Rattus norvegicus Phenylalanine--tRNA ligase, mitochondrial (Fars2)

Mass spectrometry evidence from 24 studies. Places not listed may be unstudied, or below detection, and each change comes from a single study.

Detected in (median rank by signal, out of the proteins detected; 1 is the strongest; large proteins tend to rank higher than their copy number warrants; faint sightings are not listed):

* left ventricle; #2000 of 5400 (1 study)
* kidney tubules; #2100 of 5900 (1 study)
* heart left ventricle; #1600 of 3400 (3 studies, 1500 to 2600)
* heart ventricle; #1300 of 2100 (1 study)
* spinal cord; #2500 of 6000 (2 studies, 2200 to 2800)
* lateral septum; #2000 of 3800 (1 study)
* right ventricle; #2300 of 5300 (1 study)
* left atrium; #2600 of 5600 (1 study)
* glomerulus; #2700 of 6200 (1 study)
* right atrium; #2700 of 5700 (1 study)
* heart; #2600 of 4600 (5 studies, 1600 to 3300)
* nucleus accumbens; #2900 of 4600 (1 study)
* liver; #2800 of 4100 (1 study)
* atrial cardiomyocytes; #2900 of 4400 (1 study)
* hippocampus; #4100 of 8500 (2 studies)
* kidney; #4100 of 7600 (2 studies, 4000 to 4200)
* frontal cortex; #4200 of 6700 (1 study)
* cardiomyocytes; #3800 of 5500 (1 study)
* neurointermediate lobe of pituitary; #4800 of 7800 (1 study)
* INS-1E cells; #7000 of 10000 (1 study)

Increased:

* doxorubicin vs saline — hearts of young Sprague-Dawley rats, males and females pooled — 2.1-fold (n=6)

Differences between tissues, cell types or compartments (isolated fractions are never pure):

* left atrium vs left ventricle — heart tissue of rats — 1.7-fold lower (n=3)